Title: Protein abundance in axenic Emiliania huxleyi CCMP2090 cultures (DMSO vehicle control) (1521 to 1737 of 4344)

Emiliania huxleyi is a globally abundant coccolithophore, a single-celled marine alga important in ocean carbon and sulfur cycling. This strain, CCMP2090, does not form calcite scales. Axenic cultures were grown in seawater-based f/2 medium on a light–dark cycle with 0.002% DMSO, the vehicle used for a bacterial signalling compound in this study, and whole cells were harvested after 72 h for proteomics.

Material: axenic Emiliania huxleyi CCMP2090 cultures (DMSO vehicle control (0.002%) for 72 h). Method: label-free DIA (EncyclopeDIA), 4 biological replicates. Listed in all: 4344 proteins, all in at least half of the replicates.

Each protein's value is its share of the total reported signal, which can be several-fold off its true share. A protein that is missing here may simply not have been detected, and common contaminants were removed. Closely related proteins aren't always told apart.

EMIHUDRAFT_459056 (Putative DNAJ) [R1C3D5]: 66 ppm; EMIHUDRAFT_427101 (Methionine aminopeptidase 2) [R1ENN9]: 66 ppm; EMIHUDRAFT_221694 (Choline/carnitine acyltransferase domain-containing protein) [R1B4A6]: 66 ppm; EMIHUDRAFT_58819 (RNA-binding protein) [R1D9H7]: 66 ppm; EMIHUDRAFT_215851 (Peptidyl-prolyl cis-trans isomerase) [R1DHC7]: 65 ppm; EMIHUDRAFT_218177 (Proteasome alpha-type subunits domain-containing protein) [R1BEA8]: 65 ppm; EMIHUDRAFT_65723 (Alanine--tRNA ligase) [R1E7F2]: 65 ppm; EMIHUDRAFT_456674 (Zeaxanthin epoxidase) [R1F3Y4]: 65 ppm; EMIHUDRAFT_463419 (Uncharacterized protein) [R1EY31]: 65 ppm; A0A0D3IBQ7 (histidine--tRNA ligase): 65 ppm; EMIHUDRAFT_439151 (glutathione transferase) [R1CQH2]: 65 ppm; EMIHUDRAFT_457120 (Zeaxanthin epoxidase) [R1EX62]: 65 ppm; EMIHUDRAFT_205984 (Uncharacterized protein) [R1ES83]: 65 ppm; Lhcf34_1 (Light harvesting protein) [R1DK54]: 65 ppm; EHUX00137_LOCUS12694 (RRM domain-containing protein) [R1CL89]: 65 ppm; EMIHUDRAFT_65379 (Peptidase M24 domain-containing protein) [R1EBL9]: 65 ppm; EMIHUDRAFT_246308 (Clp protease) [R1BVQ4]: 64 ppm; EMIHUDRAFT_368415 (L-threonine 3-dehydrogenase, mitochondrial) [R1EH92]: 64 ppm.
EMIHUDRAFT_470443 (STI1 domain-containing protein) [R1E5N2]: 64 ppm; EMIHUDRAFT_428301 (glucose-6-phosphate 1-epimerase) [R1CPV4]: 64 ppm; EMIHUDRAFT_439983 (Band 7 domain-containing protein) [R1DUU9]: 64 ppm; EMIHUDRAFT_460589 (Ribosomal protein eL8/eL30/eS12/Gadd45 domain-containing protein) [R1DGQ0]: 64 ppm; EMIHUDRAFT_434150 (Putative L-ascorbate peroxidase) [R1EZH7]: 64 ppm; EMIHUDRAFT_462832 (Poly [ADP-ribose] polymerase) [R1EWW5]: 64 ppm; EMIHUDRAFT_471682 (Uncharacterized protein) [R1F2L8]: 64 ppm; EMIHUDRAFT_238347 (Uncharacterized protein) [R1EP33]: 64 ppm; EMIHUDRAFT_431653 (ADF-H domain-containing protein) [R1G0A2]: 63 ppm; EMIHUDRAFT_71774 (Putative ABC transporter) [R1DD22]: 63 ppm; rpoC1 (DNA-directed RNA polymerase subunit beta') [Q4G3A6]: 63 ppm; EMIHUDRAFT_314315 (Proteasomal ATPase OB C-terminal domain-containing protein) [R1FEG1]: 63 ppm; EMIHUDRAFT_450487 (Acyl-CoA oxidase/dehydrogenase middle domain-containing protein) [R1CQG5]: 63 ppm; EMIHUDRAFT_61107 (EF-hand domain-containing protein) [R1FRV3]: 63 ppm; EMIHUDRAFT_45796 (peptide-methionine (S)-S-oxide reductase) [R1DHM2]: 63 ppm; EMIHUDRAFT_120259 (Bicarbonate transporter-like transmembrane domain-containing protein) [R1DLI8]: 63 ppm; EMIHUDRAFT_205311 (Uncharacterized protein) [R1CUH0]: 63 ppm; EHUX00137_LOCUS5766 (Costars domain-containing protein) [R1DVY4]: 63 ppm.
EMIHUDRAFT_364637 (Protein kinase domain-containing protein) [R1DA15]: 63 ppm; EMIHUDRAFT_55608 (Uncharacterized protein) [R1BZG1]: 63 ppm; EMIHUDRAFT_220968 (Ribosomal protein L7/L12 oligomerisation domain-containing protein) [R1B622]: 63 ppm; EMIHUDRAFT_465443 (CCHC-type domain-containing protein) [R1E0L0]: 62 ppm; EMIHUDRAFT_422055 (Surfeit locus protein 4) [R1DGG4]: 62 ppm; EMIHUDRAFT_463538 (BAR domain-containing protein) [R1CPQ0]: 62 ppm; EMIHUDRAFT_455513 (Glutathione S-transferase P) [R1F729]: 62 ppm; EMIHUDRAFT_233271 (Pre-mRNA-splicing factor SPF27) [R1F9H9]: 62 ppm; EMIHUDRAFT_446686 (beta-N-acetylhexosaminidase) [R1CP20]: 62 ppm; EMIHUDRAFT_458871 (Alpha-L-arabinofuranosidase B catalytic domain-containing protein) [R1C8U3]: 62 ppm; EMIHUDRAFT_232689 (EF-hand domain-containing protein) [R1D5A0]: 62 ppm; EMIHUDRAFT_454249 (Uncharacterized protein) [R1DYV6]: 62 ppm; EMIHUDRAFT_202026 (Plastid lipid-associated protein/fibrillin conserved domain-containing protein) [R1C674]: 62 ppm; EMIHUDRAFT_469619 (MIF4G-like type 2 domain-containing protein) [R1EHV8]: 62 ppm; EMIHUDRAFT_466668 (Methylcrotonoyl-CoA carboxylase) [R1FUG6]: 62 ppm; EMIHUDRAFT_427188 (S1 motif domain-containing protein) [R1CHH1]: 62 ppm; EMIHUDRAFT_459808 (Translation initiation factor eIF2B subunit epsilon) [R1DQR4]: 62 ppm; EMIHUDRAFT_237054 (J domain-containing protein) [R1CTZ7]: 61 ppm.
EMIHUDRAFT_454747 (NAD(P)-binding domain-containing protein) [R1FQP1]: 61 ppm; EMIHUDRAFT_427005 (CCR4-NOT transcription complex subunit 3) [R1CTS1]: 61 ppm; EMIHUDRAFT_117230 (Uncharacterized protein) [R1CFT2]: 61 ppm; EMIHUDRAFT_435860 (Uncharacterized protein) [R1EC27]: 61 ppm; EMIHUDRAFT_434266 (Ubiquitin-like domain-containing protein) [R1DBE9]: 61 ppm; EMIHUDRAFT_438273 (NADH dehydrogenase 1 alpha subcomplex) [R1D1X4]: 61 ppm; EMIHUDRAFT_310116 (NADP-dependent oxidoreductase domain-containing protein) [R1EIX1]: 61 ppm; EMIHUDRAFT_363132 (Uncharacterized protein) [R1FHS2]: 61 ppm; EMIHUDRAFT_450441 (SUI1 domain-containing protein) [R1CQ60]: 61 ppm; EMIHUDRAFT_241880 (NTF2 domain-containing protein) [R1EIN6]: 60 ppm; EMIHUDRAFT_110965 (Putative ABC transporter) [R1DHC6]: 60 ppm; EMIHUDRAFT_228517 (Uncharacterized protein) [R1FGB8]: 60 ppm; EMIHUDRAFT_53219 (Uncharacterized protein) [R1FA01]: 60 ppm; EMIHUDRAFT_436305 (HIT domain-containing protein) [R1E452]: 60 ppm; EMIHUDRAFT_421494 (Calcium-dependent protein kinase) [R1ET37]: 60 ppm; EMIHUDRAFT_115007 (Uncharacterized protein) [R1EJ42]: 60 ppm; EMIHUDRAFT_122349 (Peripheral subunit-binding (PSBD) domain-containing protein) [R1FPP6]: 60 ppm; EMIHUDRAFT_230344 (Uncharacterized protein) [R1DCV5]: 60 ppm.
EMIHUDRAFT_373170 (Clathrin light chain) [R1FE64]: 60 ppm; EMIHUDRAFT_432311 (Uncharacterized protein) [R1DUK3]: 60 ppm; EMIHUDRAFT_70641 (Protein RER1) [R1DNW9]: 60 ppm; EMIHUDRAFT_439789 (PHD finger-like domain-containing protein 5A) [R1DGH1]: 60 ppm; EMIHUDRAFT_459670 (Uncharacterized protein) [R1BS54]: 60 ppm; EMIHUDRAFT_466319 (Fibronectin type III-like domain-containing protein) [R1B2X9]: 60 ppm; EMIHUDRAFT_109702 (J domain-containing protein) [R1FPV9]: 60 ppm; PEPCK_1 (phosphoenolpyruvate carboxykinase (ATP)) [R1EG52]: 60 ppm; EMIHUDRAFT_101628 (Flap endonuclease 1) [R1CDV0]: 60 ppm; EMIHUDRAFT_452928 (Cyclic nucleotide-binding domain-containing protein) [R1DDV4]: 59 ppm; EMIHUDRAFT_439976 (Tyrosine-protein kinase ephrin type A/B receptor-like domain-containing protein) [R1FTT1]: 59 ppm; EHUX00137_LOCUS383 (Uncharacterized protein) [R1DHD1]: 59 ppm; EMIHUDRAFT_240471 (Srp40 C-terminal domain-containing protein) [R1E6G5]: 59 ppm; EMIHUDRAFT_462180 (ER membrane protein complex subunit 2) [R1DVX1]: 59 ppm; EMIHUDRAFT_464243 (non-specific serine/threonine protein kinase) [R1C5Q2]: 59 ppm; EMIHUDRAFT_449161 (AAA+ ATPase domain-containing protein) [R1FMX3]: 59 ppm; EMIHUDRAFT_234356 (Uncharacterized protein) [R1EQX7]: 59 ppm; EMIHUDRAFT_558042 (Glycosyltransferase, family 20) [R1ENE1]: 59 ppm.
EMIHUDRAFT_317489 (NAD-dependent epimerase/dehydratase domain-containing protein) [R1FL12]: 59 ppm; EMIHUDRAFT_453732 (Uncharacterized protein) [R1D863]: 59 ppm; EMIHUDRAFT_114810 (Uncharacterized protein) [R1CVE4]: 59 ppm; EMIHUDRAFT_423321 (COP9 signalosome complex subunit 6) [R1FL08]: 59 ppm; EHUX00137_LOCUS27906 (Homoserine kinase) [R1FKG1]: 59 ppm; ALDH3 (Putative betaine aldehyde dehydrogenase) [R1DMK2]: 59 ppm; EMIHUDRAFT_356164 (non-specific serine/threonine protein kinase) [R1C2N6]: 59 ppm; EMIHUDRAFT_103784 (Trypsin) [R1DXS3]: 59 ppm; EMIHUDRAFT_454970 (PDZ domain-containing protein) [R1DNM4]: 58 ppm; EMIHUDRAFT_436915 (ATP-dependent Clp protease proteolytic subunit) [R1DIQ2]: 58 ppm; EMIHUDRAFT_432551 (EF-hand domain-containing protein) [R1BXX8]: 58 ppm; EMIHUDRAFT_111458 (UBA domain-containing protein) [R1DG03]: 58 ppm; EMIHUDRAFT_224177 (ArsA/GET3 Anion-transporting ATPase-like domain-containing protein) [R1FYY7]: 58 ppm; EMIHUDRAFT_462689 (Upf1 domain-containing protein) [R1DAZ4]: 58 ppm; EMIHUDRAFT_71449 (methionine--tRNA ligase) [R1DGK8]: 58 ppm; EMIHUDRAFT_357200 (Uncharacterized protein) [R1DQ82]: 58 ppm; EMIHUDRAFT_466407 (CCHC-type domain-containing protein) [R1FP56]: 58 ppm; EMIHUDRAFT_108647 (Diacylglycerol kinase) [R1DXI3]: 58 ppm.
EMIHUDRAFT_113082 (Uncharacterized protein) [R1D6Y6]: 57 ppm; EMIHUDRAFT_455270 (Uncharacterized protein) [R1DL81]: 57 ppm; EMIHUDRAFT_125138 (DNA2/NAM7 helicase helicase domain-containing protein) [R1BBK4]: 57 ppm; EMIHUDRAFT_450988 (RRM domain-containing protein) [R1CCZ3]: 57 ppm; EMIHUDRAFT_110861 (SAP domain-containing protein) [R1F867]: 57 ppm; EMIHUDRAFT_464569 (Uncharacterized protein) [R1BXG1]: 57 ppm; PI4K1 (Phosphatidylinositol-4-kinase) [R1DX12]: 57 ppm; EMIHUDRAFT_467437 (glutamate synthase (ferredoxin)) [R1F876]: 57 ppm; EMIHUDRAFT_434645 (Uncharacterized protein) [R1ERN3]: 57 ppm; ycf4 (Photosystem I assembly protein Ycf4) [Q4G3A9]: 57 ppm; EMIHUDRAFT_461051 (Uncharacterized protein) [R1G845]: 57 ppm; EMIHUDRAFT_433374 (Chalcone isomerase domain-containing protein) [R1DW94]: 57 ppm; EMIHUDRAFT_454508 (YchJ-like middle NTF2-like domain-containing protein) [R1FZT3]: 57 ppm; EMIHUDRAFT_446042 (NmrA-like domain-containing protein) [R1BNY7]: 57 ppm; EMIHUDRAFT_210866 (Uncharacterized protein) [R1C092]: 57 ppm; EMIHUDRAFT_439779 (Uncharacterized protein) [R1G2A4]: 56 ppm; SPT (serine C-palmitoyltransferase) [R1DLJ2]: 56 ppm; EMIHUDRAFT_461567 (Myosin motor domain-containing protein) [R1E162]: 56 ppm.
EMIHUDRAFT_217195 (Uncharacterized protein) [R1DDF2]: 56 ppm; EMIHUDRAFT_447420 (Plastid lipid-associated protein/fibrillin conserved domain-containing protein) [R1FRA0]: 56 ppm; EMIHUDRAFT_456239 (Uncharacterized protein) [R1F8I1]: 56 ppm; EMIHUDRAFT_438684 (GST N-terminal domain-containing protein) [R1D6Q3]: 56 ppm; EMIHUDRAFT_466885 (Uncharacterized protein) [R1FRQ3]: 56 ppm; EMIHUDRAFT_111354 (DEK-C domain-containing protein) [R1DGK1]: 56 ppm; A0A0D3I031 (2-oxoglutarate dehydrogenase, mitochondrial): 56 ppm; EMIHUDRAFT_469314 (Uncharacterized protein) [R1ECN3]: 56 ppm; EMIHUDRAFT_242016 (Uncharacterized protein) [R1CD27]: 56 ppm; EMIHUDRAFT_454632 (50S ribosomal protein L15) [R1FSI7]: 56 ppm; EMIHUDRAFT_68776 (cysteine--tRNA ligase) [R1B916]: 55 ppm; EMIHUDRAFT_211059 (WW domain-containing protein) [R1C1Q1]: 55 ppm; EMIHUDRAFT_101569 (Uncharacterized protein) [R1CGT3]: 55 ppm; EMIHUDRAFT_444455 (Flavodoxin-like domain-containing protein) [R1E3L5]: 55 ppm; EMIHUDRAFT_459346 (Mitochondrial transcription termination factor) [R1BZL4]: 55 ppm; EMIHUDRAFT_222989 (Glycosyltransferase 2-like domain-containing protein) [R1G2Q9]: 55 ppm; EMIHUDRAFT_456798 (peptidylprolyl isomerase) [R1D364]: 55 ppm; EMIHUDRAFT_360478 (Uncharacterized protein) [R1D5Y1]: 55 ppm.
AP2S (AP complex subunit sigma) [A0A0M4JKJ3]: 55 ppm; EMIHUDRAFT_221637 (Plastid lipid-associated protein/fibrillin conserved domain-containing protein) [R1CZ80]: 55 ppm; EMIHUDRAFT_448747 (Methylenetetrahydrofolate dehydrogenase/methylenetetrahydrofolate cyclohydrolase) [R1FZW1]: 55 ppm; EMIHUDRAFT_224702 (Sulfotransferase domain-containing protein) [R1FGY2]: 55 ppm; EMIHUDRAFT_448294 (YTH domain-containing protein) [R1E1W6]: 55 ppm; EMIHUDRAFT_107292 (Peptidase S9 prolyl oligopeptidase catalytic domain-containing protein) [R1D9Z0]: 55 ppm; EMIHUDRAFT_461524 (DUF1279 domain-containing protein) [R1BXT4]: 54 ppm; EMIHUDRAFT_448407 (Myosin motor domain-containing protein) [R1D4S5]: 54 ppm; EMIHUDRAFT_440689 (AB hydrolase-1 domain-containing protein) [R1FRS8]: 54 ppm; EMIHUDRAFT_115094 (Uncharacterized protein) [R1CTE1]: 54 ppm; EMIHUDRAFT_46235 (Transmembrane 9 superfamily member) [R1D587]: 54 ppm; PMVK1 (phosphomevalonate kinase) [R1DGY9]: 54 ppm; EMIHUDRAFT_107905 (ATPase F1/V1/A1 complex alpha/beta subunit nucleotide-binding domain-containing protein) [R1D5T6]: 54 ppm; EHUX00137_LOCUS9633 (Tyrosine specific protein phosphatases domain-containing protein) [R1DE78]: 54 ppm; EMIHUDRAFT_445511 (Phosphoribosyltransferase domain-containing protein) [R1C1D0]: 54 ppm; EMIHUDRAFT_463862 (PCI domain-containing protein) [R1CCG4]: 54 ppm; EMIHUDRAFT_121122 (Ig-like domain-containing protein) [R1CYH4]: 54 ppm; EMIHUDRAFT_453778 (RNA helicase) [R1B6W1]: 54 ppm.
EMIHUDRAFT_256339 (Methyltransferase FkbM domain-containing protein) [R1DMP9]: 54 ppm; EMIHUDRAFT_433098 (Elongation of fatty acids protein) [R1EK63]: 53 ppm; EMIHUDRAFT_317040 (Sm protein F) [R1DHP0]: 53 ppm; EMIHUDRAFT_202828 (WIBG Mago-binding domain-containing protein) [R1DBD3]: 53 ppm; EMIHUDRAFT_196557 (Uncharacterized protein) [R1C6V8]: 53 ppm; EMIHUDRAFT_430591 (Riboflavin synthase) [R1E433]: 53 ppm; EMIHUDRAFT_452238 (Uncharacterized protein) [R1DBW8]: 53 ppm; EMIHUDRAFT_213735 (Plastid lipid-associated protein/fibrillin conserved domain-containing protein) [R1DD64]: 53 ppm; EMIHUDRAFT_365741 (ATP-dependent Clp protease proteolytic subunit) [R1ESU8]: 53 ppm; EMIHUDRAFT_446613 (ABM domain-containing protein) [R1D1U8]: 53 ppm; EMIHUDRAFT_471218 (ACB domain-containing protein) [R1B9X3]: 53 ppm; EMIHUDRAFT_451667 (Uncharacterized protein) [R1DN57]: 53 ppm; ycf3 (Photosystem I assembly protein Ycf3) [Q4G394]: 53 ppm; EMIHUDRAFT_194264 (Pentapeptide repeat-containing protein) [R1G137]: 52 ppm; EMIHUDRAFT_463594 (Transcriptional regulator) [R1EST1]: 52 ppm; EMIHUDRAFT_463792 (Eukaryotic translation initiation factor 3 subunit L) [R1CDX2]: 52 ppm; EMIHUDRAFT_208068 (THO complex subunitTHOC2 C-terminal domain-containing protein) [R1CF10]: 52 ppm; CYP6 (Peptidyl-prolyl cis-trans isomerase) [R1CNJ7]: 52 ppm.
EMIHUDRAFT_449695 (NADH dehydrogenase [ubiquinone] iron-sulfur protein 4, mitochondrial) [R1BMU9]: 52 ppm; EMIHUDRAFT_457670 (Large ribosomal subunit protein uL15/eL18 domain-containing protein) [R1EDW4]: 52 ppm; Lhcf74 (Light harvesting protein) [R1CL78]: 52 ppm; EMIHUDRAFT_439928 (Uncharacterized protein) [R1DQR9]: 52 ppm; EMIHUDRAFT_436569 (Uncharacterized protein) [R1C2I3]: 52 ppm; EMIHUDRAFT_363030 (Uncharacterized protein) [R1DI86]: 52 ppm; EMIHUDRAFT_466248 (ABC transporter domain-containing protein) [R1B3W2]: 52 ppm; EMIHUDRAFT_446770 (Uncharacterized protein) [R1DZD5]: 52 ppm; EMIHUDRAFT_441332 (CS domain-containing protein) [R1DEX2]: 52 ppm; EMIHUDRAFT_236897 (aspartate kinase) [R1EHM6]: 52 ppm; EMIHUDRAFT_437026 (Uncharacterized protein) [R1DSS1]: 52 ppm; thiG (Thiazole synthase) [Q4G387]: 51 ppm; EMIHUDRAFT_253625 (PUA domain-containing protein) [R1EW58]: 51 ppm; EMIHUDRAFT_436302 (Uncharacterized protein) [R1DTH1]: 51 ppm; EMIHUDRAFT_122727 (Uncharacterized protein) [R1FMV4]: 51 ppm; rps14 (Small ribosomal subunit protein uS14c) [Q4G393]: 51 ppm; EMIHUDRAFT_445990 (Uncharacterized protein) [R1DN67]: 51 ppm; EMIHUDRAFT_199379 (Enhancer of rudimentary) [R1E0H9]: 51 ppm.
EMIHUDRAFT_468953 (Derlin) [R1EUY0]: 51 ppm; EMIHUDRAFT_115704 (MSP domain-containing protein) [R1CQT6]: 50 ppm; EMIHUDRAFT_462143 (HMG box domain-containing protein) [R1G121]: 50 ppm; EMIHUDRAFT_212375 (Mitochondrial import inner membrane translocase subunit) [R1B8S4]: 50 ppm; EMIHUDRAFT_416064 (Uncharacterized protein) [R1C5M5]: 50 ppm; EMIHUDRAFT_435764 (Uncharacterized protein) [R1ED91]: 50 ppm; EMIHUDRAFT_432867 (ER membrane protein complex subunit 3) [R1BJ55]: 50 ppm; EMIHUDRAFT_434219 (PPIase cyclophilin-type domain-containing protein) [R1E2A0]: 50 ppm; EMIHUDRAFT_450046 (Uncharacterized protein) [R1EXD8]: 50 ppm; EMIHUDRAFT_452727 (BolA-like protein) [R1BK63]: 50 ppm; EMIHUDRAFT_465310 (NAD(P)-binding domain-containing protein) [R1BJD7]: 50 ppm; EMIHUDRAFT_448599 (PS II complex 12 kDa extrinsic protein) [R1B6P4]: 50 ppm; EMIHUDRAFT_223849 (Uncharacterized protein) [R1DUC2]: 50 ppm; EMIHUDRAFT_122003 (NADH-ubiquinone oxidoreductase flavo protein) [R1DY56]: 50 ppm; EMIHUDRAFT_196709 (2-C-methyl-D-erythritol 2,4-cyclodiphosphate synthase) [R1DVC0]: 50 ppm; COPZ1-1 (Coatomer subunit zeta) [R1DJ05]: 50 ppm; EMIHUDRAFT_105187 (Uncharacterized protein) [R1DP39]: 50 ppm; EMIHUDRAFT_201331 (Thioredoxin domain-containing protein) [R1FID8]: 50 ppm.
EMIHUDRAFT_51239 (H(+)-exporting diphosphatase) [R1DD43]: 49 ppm.